**PC 32:4**

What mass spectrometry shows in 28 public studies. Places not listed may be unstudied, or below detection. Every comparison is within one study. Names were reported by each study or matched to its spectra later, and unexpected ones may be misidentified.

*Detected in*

• blood plasma (Homo sapiens)	5 studies
• blood serum (Homo sapiens)	3 studies
• skeletal muscle (Mus musculus)	3 studies
• liver (Mus musculus)	3 studies
• eggs (Aedes albopictus)	1 study
• skeletal muscle (Danio rerio)	1 study
• Huh7 cells (Homo sapiens)	1 study
• hepatocytes (Homo sapiens)	1 study
• sciatic nerve (Mus musculus)	1 study
• epididymal adipose tissue (Mus musculus)	1 study
• cerebral cortex (Mus musculus)	1 study
• kidney (Mus musculus)	1 study
• heart (Mus musculus)	1 study
• lung (Mus musculus)	1 study
• mPDAC1 cells (Mus musculus)	1 study
• pancreatic cancer cells (Mus musculus)	1 study
• blood plasma (Rattus norvegicus)	1 study
• supraspinatus muscle (Rattus norvegicus)	1 study
• distal colon (Rattus norvegicus)	1 study
• colon (Rattus norvegicus)	1 study
• intestinal neoplasm (Rattus norvegicus)	1 study
• cultured cells (Trypanosoma brucei brucei)	1 study

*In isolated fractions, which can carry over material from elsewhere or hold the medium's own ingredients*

• skeletal muscle, mitochondria (Mus musculus)	1 study

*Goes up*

• plasma of female mice with experimental autoimmune encephalomyelitis | lauric acid-rich diet vs normal chow, both with vehicle | 170× (n=9)
• cerebral cortex of male C57BL/6J mice | aged (112 weeks) vs young (8 weeks) | 2× (n=5)
• heart of 75-day-old mice | high fat diet vs control diet, in CHCHD10 S55L heterozygous mice | 1.9× (n=8)
• mouse pancreatic ductal adenocarcinoma mPDAC1 cells cultured in RPMI | alpha-eleostearic acid (50 uM, 24 h) vs vehicle, in RPMI | 17× (n=3)
• mouse pancreatic ductal adenocarcinoma mPDAC1 cells cultured in tumor interstitial fluid medium (TIFM) | alpha-eleostearic acid (50 uM, 24 h) vs vehicle, in TIFM | 97× (n=3)
• mouse pancreatic ductal adenocarcinoma mPDAC1 cells cultured in TIFM supplemented with arginine (1.149 mM) | alpha-eleostearic acid (50 uM, 24 h) vs vehicle, in TIFM plus arginine | 60× (n=3)
• mouse mPDAC1 pancreatic cancer cells cultured in RPMI | tung oil-BSA vs fatty acid-free BSA, cells in RPMI | 4.3× (n=3)
• mouse mPDAC1 pancreatic cancer cells cultured in TIFM (tumor interstitial fluid medium) | tung oil-BSA vs fatty acid-free BSA, cells in TIFM | 19× (n=3)
• KrasG12D; Trp53-null mouse pancreatic ductal adenocarcinoma cells (mPDAC1) cultured in TIFM supplemented with 1.149 mM arginine vs KrasG12D; Trp53-null mouse pancreatic ductal adenocarcinoma cells (mPDAC1) cultured in TIFM | arginine supplementation (1.149 mM) vs none, in TIFM with lipid-replete serum | 2.2× (n=3)

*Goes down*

• plasma of obese postmenopausal breast cancer survivors on the Ornish diet weight-loss program | 6 months vs baseline on the Ornish diet | 1.9× (n=10)
• plasma of obese postmenopausal breast cancer survivors on the South Beach diet weight-loss program | 1 month vs baseline on the South Beach diet | 1.6× (n=10)
• cultured primary human hepatocytes | fatty acid-enriched medium vs untreated | 3.8× (n=4)